BT_1210 Cytochrome D ubiquinol oxidase subunit I in Bacteroides thetaiotaomicron [Q8A8F7]

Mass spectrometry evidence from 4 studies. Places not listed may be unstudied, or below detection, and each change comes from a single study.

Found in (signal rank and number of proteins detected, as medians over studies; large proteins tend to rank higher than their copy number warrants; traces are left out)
- cultured cells [rank 840 of 2100 (2 studies, 480 to 1200)]
- cultured cells (Bacteroides thetaiotaomicron with Agathobacter rectalis) [rank 1200 of 2000 (1 study)]

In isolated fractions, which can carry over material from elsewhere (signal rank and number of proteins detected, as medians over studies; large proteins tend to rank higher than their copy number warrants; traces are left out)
- cultured cells, membranes [rank 480 of 3200 (1 study)]

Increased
- egg-white protein vs glucose as sole carbon source [Bacteroides thetaiotaomicron VPI-5482 cultures in minimal medium]: 15× (n=3)
- mucin vs glucose as sole carbon source [Bacteroides thetaiotaomicron VPI-5482 cultures in minimal medium]: 13× (n=3)
- soy protein vs glucose as sole carbon source [Bacteroides thetaiotaomicron VPI-5482 cultures in minimal medium]: 9.7× (n=3)
- yeast protein vs glucose as sole carbon source [Bacteroides thetaiotaomicron VPI-5482 cultures in minimal medium]: 5.8× (n=3)
- egg-white protein vs yeast protein as sole carbon source [Bacteroides thetaiotaomicron VPI-5482 cultures in minimal medium]: 2.7× (n=4)
- BT1221 (G6PDH) deletion vs wild type [whole cells of Bacteroides thetaiotaomicron VPI-5482]: 1.5× (n=6)
- rokA (glucokinase) deletion vs wild type [whole cells of Bacteroides thetaiotaomicron VPI-5482]: 1.5× (n=5)
- rokA deletion in ppGpp0 background vs ppGpp0 alone [whole cells of Bacteroides thetaiotaomicron VPI-5482]: 1.9× (n=6)